## A0A0R0JZP8 Uncharacterized protein, Glycine max

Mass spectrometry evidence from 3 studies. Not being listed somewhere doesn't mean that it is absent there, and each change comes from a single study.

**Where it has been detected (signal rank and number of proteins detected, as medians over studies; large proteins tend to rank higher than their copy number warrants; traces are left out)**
seed  rank 2400 of 3500 (1 study)
leaf  rank 3500 of 7200 (1 study)
alternative protein food  rank 2700 of 4300 (1 study)